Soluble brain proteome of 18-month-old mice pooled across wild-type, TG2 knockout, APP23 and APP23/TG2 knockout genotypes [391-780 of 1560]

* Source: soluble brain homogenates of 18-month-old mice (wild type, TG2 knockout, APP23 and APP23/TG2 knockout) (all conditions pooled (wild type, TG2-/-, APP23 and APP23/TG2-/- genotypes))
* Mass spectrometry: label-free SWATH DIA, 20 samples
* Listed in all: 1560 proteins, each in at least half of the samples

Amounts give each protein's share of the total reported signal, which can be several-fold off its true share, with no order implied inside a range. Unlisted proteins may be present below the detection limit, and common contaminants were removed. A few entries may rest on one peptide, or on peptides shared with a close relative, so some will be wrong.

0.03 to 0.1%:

* Abat
* Acaa2
* Acbd6
* Acsf2
* Actr1a
* Ahcyl1
* Akap12
* Aldh7a1
* Anxa6
* Ap2b1
* Ap2m1
* Ap3b2
* Ap3s1
* Apoa1
* Arl6ip1
* Asah1
* Asrgl1
* Atp1b1
* Atp2b1
* Atp2b4
* Atp5po
* Bdh1
* Bsg
* Bsn
* Camkk1
* Cap2
* Cct3
* Cct6a
* Cct8
* Cdc37
* Cdc42
* Cdv3
* Cep170
* Chchd3
* Chmp4b
* Cntnap2
* Cops4
* Coro1b
* Cox5b
* Crk
* Crym
* Cyfip1
* Dcakd
* Dclk1
* Dmxl2
* Dnajc5
* Dock4
* Dtd1
* Eef1a1
* Eif4b
* Eml2
* Ermn
* Etfdh
* Fabp5
* Fdps
* Fermt2
* Fkbp4
* Fn3k
* Gabra1
* Gdap1l1
* Glud1
* Gnai1
* Gng12
* Gng2
* Gsn
* Gucy1b1
* Hadha
* Hba
* Hmgb1
* Hnrnpm
* Idh2
* Igkc
* Impact
* Lap3
* Lrpprc
* Lta4h
* Mapre1
* Me1
* Mecr
* Mink1
* Mpp2
* Mtcl3
* Nap1l1
* Nbea
* Ndufa2
* Ndufb10
* Ndufb6
* Ndufs1
* Ndufs2
* Nucks1
* Nudt3
* Ola1
* P01638 – Ig kappa chain V-V region L6
* P03987 – Ig gamma-3 chain C region
* Pacs1
* Park7
* Pcp4l1
* Pdia4
* Pfas
* Pfkp
* Pip4k2b
* Pip4p1
* Pitpnc1
* Pitpnm1
* Plcb1
* Ppm1a
* Ppp1r1b
* Ppp1r2
* Psma1
* Psmc2
* Ptprs
* Pygm
* Rab10
* Rbx1
* Rdh11
* Rdx
* Rgs10
* Rpn1
* Sccpdh
* Scg2
* Sdha
* Septin9
* Sfxn5
* Sgip1
* Sh3glb2
* Slc12a2
* Slc25a25
* Slc25a51
* Suclg2
* Sv2a
* Tardbp
* Tmem30a
* Tpp2
* Uap1l1
* Ube2n
* Ubqln2
* Vtn
* Zc2hc1a

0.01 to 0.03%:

* Abhd12
* Abhd6
* Acot2
* Acot9
* Actr1b
* Actr3b
* Add2
* Adgrb1
* Adss1
* Agk
* Ahcy
* Aifm1
* Ak2
* Akr1b1
* Ampd2
* Anln
* Apba1
* Araf
* Arcn1
* Arhgap1
* Arpc4
* Arpp19
* Arrb1
* Asap1
* Atl1
* Atp1b2
* Atp1b3
* Atp6ap1
* Atp6v1g1
* Atp8a1
* Bcap29
* Btbd17
* C3
* Ca1
* Cacna2d1
* Calb1
* Calcoco1
* Camk2d
* Camk4
* Cap1
* Cd200
* Cdkn1b
* Cep250
* Chchd6
* Clint1
* Clip2
* Clpp
* Clu
* Cmpk1
* Cotl1
* Cox17
* Cox7a2l
* Cpe
* Cpne2
* Cryab
* Ctnnd2
* Cyc1
* Denr
* Dgkg
* Dhx15
* Dlg4
* Dync1li1
* Dync1li2
* Eif3l
* Eif4g3
* Eif4h
* Elavl4
* Eloc
* Ensa
* Eprs1
* Eps15
* Etfb
* Exoc4
* Fam162a
* Fam98b
* Fbxo22
* Fhl1
* Flot1
* Fn3krp
* Frrs1l
* Gaa
* Gabbr1
* Gja1
* Gjc3
* Glg1
* Gls
* Gnai2
* Gnaz
* Gnb4
* Gng5
* Gphn
* Guk1
* H1-0
* Hagh
* Hapln1
* Hdgf
* Hdlbp
* Hebp1
* Hid1
* Hist1h2bp
* Hnrnph1
* Hnrnpk
* Homer1
* Hpcal4
* Hprt1
* Hsd17b4
* Hsdl2
* Hspe1
* Icam5
* Idh3g
* Ighg1
* Iqsec3
* Itgb8
* Kcnj10
* Kif2a
* Kif5b
* Lars1
* Lgals1
* Lgalsl
* Lgi3
* Lsm6
* Luc7l2
* Man2c1
* Maoa
* Map2k1
* Map7d1
* Marcksl1
* Mat2a
* Mcf2l
* Mmab
* Mtch2
* Myh9
* Myo5a
* Naxe
* Ncln
* Ndufa10
* Ndufa12
* Ndufa6
* Ndufa7
* Ndufa9
* Ndufb5
* Ndufs6
* Ndufs7
* Necab2
* Nfs1
* Nipsnap1
* Nmt2
* Nomo1
* Nova1
* Numbl
* Omg
* Palm
* Pde10a
* Pde1a
* Pde1b
* Pdia6
* Pfn1
* Pfn2
* Pgm2l1
* Pgm3
* Phb1
* Pip4k2a
* Pip4k2c
* Pitpna
* Plaa
* Plec
* Ppme1
* Ppp1r7
* Ppp2cb
* Ppp2r2c
* Prdx1
* Prdx6
* Prkar2b
* Prkca
* Prnp
* Prps1
* Psap
* Psma3
* Psmb2
* Psmb7
* Psmd6
* Ptpn23
* Rabgef1
* Rapgef2
* Rhoa
* Rnf14
* Rnf214
* Rnmt
* Rnpep
* Rpl13
* Rpl28
* Rprd2
* Rps3a
* Rps6
* Rps8
* Rtn3
* RTRAF
* Rufy3
* Samm50
* Scamp1
* Sec22b
* Sec23a
* Sec31a
* Septin6
* Setd7
* Sf1
* Slc17a7
* Slc25a23
* Slc4a10
* Slc6a1
* Slc6a5
* Slc8a2
* Smap1
* Snca
* Snph
* Snx1
* Snx3
* Sparcl1
* Spr
* Sptan1
* Sptbn1
* Srgap3
* Srrt
* St13
* Stim1
* Sugt1
* Syn2
* Syngr1
* Syt12
* Tars1
* Tbcb
* Tcea1
* Tceal5
* Tcp11l1
* Tf
* Tgm2
* Timm13
* Tmem259
* Tpd52l2
* Tst
* Tuba4a
* Tufm
* Txn
* Txnrd1
* Uba1
* Uqcr10
* Uso1
* Vapb
* Vps26b
* Vps45
* Wfs1
* Ywhah